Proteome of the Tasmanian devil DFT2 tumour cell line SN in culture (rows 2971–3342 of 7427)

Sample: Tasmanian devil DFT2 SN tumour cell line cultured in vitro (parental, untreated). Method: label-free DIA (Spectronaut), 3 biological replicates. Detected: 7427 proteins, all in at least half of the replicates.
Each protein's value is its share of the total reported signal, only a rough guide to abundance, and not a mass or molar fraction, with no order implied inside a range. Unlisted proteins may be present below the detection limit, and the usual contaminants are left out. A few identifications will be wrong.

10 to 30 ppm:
Gene	Protein
A0A7N4NLD8	Mitochondrial ribosomal protein L21
A0A7N4NND9	Uncharacterized protein
A0A7N4P4P1	RRM domain-containing protein
A0A7N4PLL5	VWFA domain-containing protein
A0A7N4PQY6	Aldehyde dehydrogenase domain-containing protein
A0A7N4PY32	Slingshot protein phosphatase 3
A0A7N4V3J7	TOG domain-containing protein
ACY1	N-acyl-aliphatic-L-amino acid amidohydrolase
ADAP1	ArfGAP with dual PH domains 1
ADGRE5	Adhesion G protein-coupled receptor E5
ADNP	Activity dependent neuroprotector homeobox
ADPRS	ADP-ribosylserine hydrolase
AGK	Acylglycerol kinase, mitochondrial
AGO1	Argonaute RISC component 1
AHCTF1	AT-hook containing transcription factor 1
ALG9	Mannosyltransferase
ANAPC7	Anaphase promoting complex subunit 7
ANKMY2	Ankyrin repeat and MYND domain containing 2
ANKRD13A	Ankyrin repeat domain 13A
ANKRD60	Putative WW-binding domain-containing protein
ANTXR2	Anthrax toxin receptor
ARFGEF1	ADP ribosylation factor guanine nucleotide exchange factor 1
ARFGEF2	ADP ribosylation factor guanine nucleotide exchange factor 2
ARHGEF18	Rho guanine nucleotide exchange factor 18
ARL2BP	ADP-ribosylation factor-like protein 2-binding protein
ASCC3	Activating signal cointegrator 1 complex subunit 3
ATAD2B	ATPase family AAA domain containing 2B
ATG4C	Cysteine protease
ATP11A	ATPase phospholipid transporting 11A
ATP2B2	Calcium-transporting ATPase
ATP6V0D2	V-type proton ATPase subunit
ATP6V1G2	V-type proton ATPase subunit G
ATPAF2	ATP synthase mitochondrial F1 complex assembly factor 2
ATRAID	All-trans retinoic acid induced differentiation factor
ATRX	DNA helicase
ATXN2	Ataxin 2
AUH	AU RNA binding methylglutaconyl-CoA hydratase
BAD	BCL2 associated agonist of cell death
BCAS2	Pre-mRNA-splicing factor SPF27
BLOC1S2	Biogenesis of lysosomal organelles complex 1 subunit 2
BLVRA	Biliverdin reductase A
BTAF1	B-TFIID TATA-box binding protein associated factor 1
C1orf198	Chromosome 1 open reading frame 198
CAB39L	Calcium binding protein 39 like
CACNA2D1	Calcium voltage-gated channel auxiliary subunit alpha2delta 1
CALD1	Caldesmon 1
CAMLG	Guided entry of tail-anchored proteins factor
CAP2	Adenylyl cyclase-associated protein
CBR4	Carbonyl reductase 4
CBX4	Chromobox 4
CCND1	Cyclin D1
CCNK	Cyclin K
CD276	Ig-like domain-containing protein
CD2AP	CD2 associated protein
CDKN2C	Cyclin dependent kinase inhibitor 2C
CEP170	Centrosomal protein 170
CHMP2B	Charged multivesicular body protein 2B
CHMP6	Charged multivesicular body protein 6
CHRAC1	Transcription factor CBF/NF-Y/archaeal histone domain-containing protein
CISD1	CDGSH iron sulfur domain 1
CLUAP1	Clusterin associated protein 1
CMTR1	Cap-specific mRNA (nucleoside-2'-O-)-methyltransferase 1
CNPY3	Canopy FGF signaling regulator 3
COA3	Cytochrome c oxidase assembly factor 3
COMMD7	COMM domain containing 7
COQ6	Ubiquinone biosynthesis monooxygenase COQ6, mitochondrial
CPT1A	carnitine O-palmitoyltransferase
CPVL	Carboxypeptidase vitellogenic like
CREG1	Cellular repressor of E1A stimulated genes 1
CRIPT	Cysteine-rich PDZ-binding protein
CRNKL1	Crooked neck pre-mRNA splicing factor 1
CRYZL1	Crystallin zeta like 1
CSAD	Cysteine sulfinic acid decarboxylase
CSNK1D	Protein kinase domain-containing protein
CSPG4	Chondroitin sulfate proteoglycan 4
CTDSPL2	CTD small phosphatase like 2
CTHRC1	Collagen triple helix repeat containing 1
CYP51A1	Cytochrome P450 family 51 subfamily A member 1
DACH2	SKI/SNO/DAC domain-containing protein
DCAF13	DDB1- and CUL4-associated factor 13
DCAF7	DDB1 and CUL4 associated factor 7
DDX41	RNA helicase
DDX51	ATP-dependent RNA helicase
DEGS1	sphingolipid 4-desaturase
DENR	Density-regulated protein
DHX36	RNA helicase
DHX57	DExH-box helicase 57
DIDO1	Death inducer-obliterator 1
DIP2B	Disco interacting protein 2 homolog B
DLGAP4	DLG associated protein 4
DNAAF10	Dynein axonemal assembly factor 10
DPY19L1	Dpy-19 like C-mannosyltransferase 1
DXO	Decapping nuclease
ECE1	Endothelin converting enzyme 1
EEF1AKMT1	EEF1A lysine methyltransferase 1
EFS	Embryonal Fyn-associated substrate
EGLN1	Egl-9 family hypoxia inducible factor 1
EIF2B1	Translation initiation factor eIF-2B subunit alpha
EIF2B2	Eukaryotic translation initiation factor 2B subunit beta
EIPR1	EARP and GARP complex-interacting protein 1
ELAC2	Zinc phosphodiesterase ELAC protein 2
EMC8	ER membrane protein complex subunit 8
ENSA	Endosulfine alpha
EXOC1	Exocyst complex component 1
EXOC3	Exocyst complex component 3
EXOC5	Exocyst complex component 5
EXOG	Exo/endonuclease G
FADS1	Fatty acid desaturase 1
FAF1	Fas associated factor 1
FAM114A2	Family with sequence similarity 114 member A2
FAM20B	FAM20B glycosaminoglycan xylosylkinase
FAM3A	FAM3 metabolism regulating signaling molecule A
FBXL20	F-box and leucine rich repeat protein 20
FBXO22	FIST C-domain domain-containing protein
FHIP2A	FHF complex subunit HOOK interacting protein 2A
FHL1	Four and a half LIM domains 1
FMR1	Fragile X messenger ribonucleoprotein 1
FNBP1L	Formin-binding protein 1-like
FNDC3B	Fibronectin type III domain containing 3B
FOCAD	Focadhesin
FRMD4A	FERM domain containing 4A
FUT11	Alpha-(1,3)-fucosyltransferase
G3VA81	LIM zinc-binding domain-containing protein
G3VL00	SH2 domain-containing protein
G3WL18	protein disulfide-isomerase
G3X2K5	RNA polymerase II-associated factor 1 homolog
GAK	Cyclin G associated kinase
GATD1	Glutamine amidotransferase like class 1 domain containing 1
GCLC	Glutamate--cysteine ligase
GGA1	Golgi associated, gamma adaptin ear containing, ARF binding protein 1
GINS3	DNA replication complex GINS protein PSF3
GLRX	Glutaredoxin-1
GLT8D1	Glycosyltransferase 8 domain containing 1
GNE	Glucosamine (UDP-N-acetyl)-2-epimerase/N-acetylmannosamine kinase
GNPAT	Dihydroxyacetone phosphate acyltransferase
GNPDA2	Glucosamine-6-phosphate isomerase
GOLGA5	Golgin subfamily A member 5
GTF2E1	General transcription factor IIE subunit 1
GYS2	Glycogen [starch] synthase
HACL1	2-hydroxyacyl-CoA lyase 1
HEATR3	HEAT repeat containing 3
HSPA13	Heat shock protein family A (Hsp70) member 13
ILKAP	PPM-type phosphatase domain-containing protein
INHBA	Inhibin beta A chain
INPP1	Inositol polyphosphate-1-phosphatase
INTS1	Integrator complex subunit 1
INTS13	Integrator complex subunit 13
IREB2	Iron responsive element binding protein 2
ISOC1	Isochorismatase-like domain-containing protein
ITGA3	Integrin subunit alpha 3
ITPA	Inosine triphosphatase
KIAA0930	KIAA0930
KIF23	Kinesin-like protein
LAMTOR4	Ragulator complex protein LAMTOR4
LANCL2	LanC like 2
LDLR	Low density lipoprotein receptor
LDLRAP1	Low density lipoprotein receptor adaptor protein 1
LOC100916768	Uncharacterized protein
LOC100917353	ATP binding cassette subfamily B member 1
LOC100919047	Ceramide synthase 4
LOC100919810	Transmembrane 9 superfamily member
LOC100923157	Ribosomal protein S6 kinase
LOC100926346	Cadherin domain-containing protein
LOC100927091	glutathione transferase
LOC100927631	N-acetyltransferase domain-containing protein
LOC100931196	AB hydrolase-1 domain-containing protein
LOC100932203	Poly [ADP-ribose] polymerase
LOC100933809	Tudor domain-containing protein
LOC116423152	TAFII55 protein conserved region domain-containing protein
LRRC57	Leucine rich repeat containing 57
LSM14B	LSM family member 14B
LXN	Latexin
MAPRE2	Uncharacterized protein
MAVS	Caspase recruitment domain-containing protein
MBD3	MBD domain-containing protein
MCCC2	methylcrotonoyl-CoA carboxylase
MED10	Mediator of RNA polymerase II transcription subunit 10
MED14	Mediator of RNA polymerase II transcription subunit 14
MED4	Mediator of RNA polymerase II transcription subunit 4
MGA	MAX dimerization protein MGA
MICAL3	F-actin monooxygenase
MIER1	MIER1 transcriptional regulator
MINDY3	Ubiquitin carboxyl-terminal hydrolase MINDY
MORF4L1	MRG domain-containing protein
MRI1	Methylthioribose-1-phosphate isomerase
MRM3	Mitochondrial rRNA methyltransferase 3
MRPL1	Mitochondrial ribosomal protein L1
MRPL18	Mitochondrial ribosomal protein L18
MRPL2	Mitochondrial ribosomal protein L2
MRPL41	Mitochondrial ribosomal protein L41
MRPL46	Large ribosomal subunit protein mL46
MRPL58	Mitochondrial ribosomal protein L58
MRPS15	Small ribosomal subunit protein uS15m
MRPS22	Mitochondrial ribosomal protein S22
MTMR8	phosphatidylinositol-3-phosphatase
MTPAP	Mitochondrial poly(A) polymerase
MYEF2	Myelin expression factor 2
NAAA	ceramidase
NAALADL2	N-acetylated alpha-linked acidic dipeptidase like 2
NAB2	NGFI-A binding protein 2
NDC1	Nucleoporin NDC1
NDUFC2	NADH dehydrogenase [ubiquinone] 1 subunit C2
NF2	NF2, moesin-ezrin-radixin like (MERLIN) tumor suppressor
NFIX	Nuclear factor 1
NHLRC3	NHL repeat containing 3
NID2	Nidogen 2
NINJ1	Ninjurin 1
NIT1	Nitrilase 1
NOB1	RNA-binding protein NOB1
NSD2	Nuclear receptor binding SET domain protein 2
NT5DC1	5'-nucleotidase domain containing 1
NTM	Neurotrimin
NUDCD1	NudC domain-containing protein 1
NUDCD3	NudC domain containing 3
NUDT4	diphosphoinositol-polyphosphate diphosphatase
NUFIP2	Nuclear FMR1 interacting protein 2
NUP85	Nuclear pore complex protein Nup85
OARD1	Macro domain-containing protein
OS9	Endoplasmic reticulum lectin
OXR1	Oxidation resistance 1
PANK1	Pantothenate kinase 1
PANK2	Pantothenate kinase 2
PARL	Peptidase S54 rhomboid domain-containing protein
PARN	Poly(A)-specific ribonuclease PARN
PDXP	Pyridoxal phosphatase
PEX14	Peroxisomal membrane protein PEX14
PEX6	Peroxisomal biogenesis factor 6
PGGT1B	Geranylgeranyl transferase type-1 subunit beta
PHKB	Phosphorylase b kinase regulatory subunit
PIP4K2A	Phosphatidylinositol-5-phosphate 4-kinase type 2 alpha
PIP4K2B	Phosphatidylinositol-5-phosphate 4-kinase type 2 beta
PLCH1	Phosphoinositide phospholipase C
PLXNB3	Plexin B3
POFUT1	GDP-fucose protein O-fucosyltransferase 1
POLD2	DNA polymerase delta subunit 2
POLDIP3	DNA polymerase delta interacting protein 3
POLR2F	DNA-directed RNA polymerases I, II, and III subunit RPABC2
POLR2I	DNA-directed RNA polymerase M/15kDa subunit domain-containing protein
PPFIA1	PTPRF interacting protein alpha 1
PPIG	Peptidylprolyl isomerase G
PPIL3	Peptidyl-prolyl cis-trans isomerase
PPOX	Protoporphyrinogen oxidase
PPP1R10	Serine/threonine-protein phosphatase 1 regulatory subunit 10
PPP1R12B	cGMP-dependent protein kinase interacting domain-containing protein
PPP1R12C	cGMP-dependent protein kinase interacting domain-containing protein
PRIM2	DNA primase large subunit
PRKAG1	Protein kinase AMP-activated non-catalytic subunit gamma 1
PRMT7	Protein arginine N-methyltransferase
PRORP	ribonuclease P
PRPF38B	Pre-mRNA-splicing factor 38B
PRPF40B	Pre-mRNA processing factor 40 homolog B
PRRC1	Non-canonical purine NTP phosphatase/PRRC1 domain-containing protein
PTGR3	Prostaglandin reductase 3
PTK7	Protein tyrosine kinase 7 (inactive)
PTPRD	protein-tyrosine-phosphatase
QSOX2	Sulfhydryl oxidase
QTRT2	Queuine tRNA-ribosyltransferase accessory subunit 2
RAB2B	RAB2B, member RAS oncogene family
RAB3GAP1	Rab3 GTPase-activating protein catalytic subunit
RAB3GAP2	RAB3 GTPase activating non-catalytic protein subunit 2
RABAC1	PRA1 family protein
RABL3	RAB, member of RAS oncogene family like 3
RBM27	RNA binding motif protein 27
RBM42	RNA-binding protein 42
RBM7	RNA binding motif protein 7
RBMS2	RNA binding motif single stranded interacting protein 2
RCOR1	REST corepressor 1
RELCH	RAB11 binding and LisH domain, coiled-coil and HEAT repeat containing
RHOB	Ras homolog family member B
RIOK3	Serine/threonine-protein kinase RIO3
RNASEH2C	Ribonuclease H2 subunit C
RNF217	Ring finger protein 217
ROCK2	non-specific serine/threonine protein kinase
RSF1	Remodeling and spacing factor 1
RTKN	Rhotekin
SAMD4B	Sterile alpha motif domain containing 4B
SAP30BP	SAP30 binding protein
SARDH	Sarcosine dehydrogenase
SASH1	SAM and SH3 domain containing 1
SBNO1	Strawberry notch homolog 1
SEC24D	SEC24 homolog D, COPII coat complex component
SEL1L	SEL1L adaptor subunit of ERAD E3 ubiquitin ligase
SF3B5	Splicing factor 3B subunit 5
SFT2D2	Vesicle transport protein
SIN3A	SIN3 transcription regulator family member A
SKIC3	Tetratricopeptide repeat domain 37
SLC35B2	Solute carrier family 35 member B2
SLC44A1	Choline transporter-like protein
SLC66A3	Solute carrier family 66 member 3
SLC9A1	Sodium/hydrogen exchanger
SMC6	RecF/RecN/SMC N-terminal domain-containing protein
SMNDC1	Survival motor neuron domain containing 1
SNTA1	Syntrophin alpha 1
SNX7	Sorting nexin 7
SPOUT1	SPOUT domain containing methyltransferase 1
SRP19	Signal recognition particle 19 kDa protein
SRPK1	SRSF protein kinase 1
SRR	L-serine ammonia-lyase
SSBP2	Single stranded DNA binding protein 2
STIM1	Stromal interaction molecule 1
STX8	Syntaxin 8
SUMF2	Sulfatase-modifying factor enzyme domain-containing protein
SURF1	SURF1-like protein
SYMPK	Symplekin scaffold protein
TACC2	Transforming acidic coiled-coil-containing protein C-terminal domain-containing protein
TAF7L	TAFII55 protein conserved region domain-containing protein
TARS2	threonine--tRNA ligase
TBC1D9B	TBC1 domain family member 9B
TBP	TATA-box binding protein
TEP1	Telomerase associated protein 1
TERF2	Telomeric repeat binding factor 2
TEX10	Testis expressed 10
TEX264	Testis expressed 264, ER-phagy receptor
TFIP11	Tuftelin-interacting protein 11
TGFBR2	TGF-beta receptor type-2
THBD	Thrombomodulin
TIMM10	Mitochondrial import inner membrane translocase subunit
TIMM17B	Mitochondrial import inner membrane translocase subunit TIM17
TIMM22	Mitochondrial import inner membrane translocase subunit TIM22
TIPIN	TIMELESS-interacting protein
TMEM184C	Transmembrane protein 184C
TMEM263	Transmembrane protein 263
TMEM87A	Transmembrane protein 87A
TNC	Tenascin C
TOM1L2	Target of myb1 like 2 membrane trafficking protein
TOR1AIP2	Torsin 1A interacting protein 2
TPM2	Tropomyosin 2
TRAPPC12	Trafficking protein particle complex subunit 12
TRAPPC2L	Trafficking protein particle complex subunit 2-like protein
TRIP13	Pachytene checkpoint protein 2 homolog
TRIP4	Thyroid hormone receptor interactor 4
TRMT1L	TRMT1-like protein
TRMT6	tRNA (adenine(58)-N(1))-methyltransferase non-catalytic subunit TRM6
TSSC4	U5 small nuclear ribonucleoprotein TSSC4
TTYH3	Protein tweety homolog
TUBGCP2	Gamma-tubulin complex component
TXN2	Thioredoxin domain-containing protein
UBE3A	Ubiquitin-protein ligase E3A
UBE4A	Ubiquitin conjugation factor E4
UBXN4	UBX domain-containing protein
UCK2	Uridine-cytidine kinase
UGGT2	UDP-glucose glycoprotein glucosyltransferase 2
UNC45A	Unc-45 myosin chaperone A
USP11	Ubiquitin carboxyl-terminal hydrolase
UTP14A	UTP14C small subunit processome component
UTP20	UTP20 small subunit processome component
VEZF1	Vascular endothelial zinc finger 1
VPS33A	VPS33A core subunit of CORVET and HOPS complexes
VPS35L	VPS35 endosomal protein-sorting factor-like
VPS41	Vacuolar protein sorting-associated protein 41 homolog
WAPL	WAPL cohesin release factor
WASHC2C	FAM21/CAPZIP domain-containing protein
WDR11	WD repeat domain 11
WDR44	WD repeat-containing protein 44
WDR7	WD repeat domain 7
WDR74	WD repeat domain 74
WLS	Wnt ligand secretion mediator
WNK1	non-specific serine/threonine protein kinase
WTAP	Pre-mRNA-splicing regulator WTAP
XAB2	XPA binding protein 2
XRN1	5'-3' exoribonuclease 1
YAP1	Yes1 associated transcriptional regulator
YIPF3	Yip1 domain family member 3
YIPF4	Protein YIPF
YTHDF2	YTH domain-containing family protein
ZC3H13	Zinc finger CCCH-type containing 13
ZC3H14	Zinc finger CCCH domain-containing protein 14
ZC3H7A	C3H1-type domain-containing protein
ZMIZ1	Zinc finger MIZ-type containing 1
ZNF574	Zinc finger protein 574
ZNF622	Zinc finger protein 622
ZPR1	ZPR1 zinc finger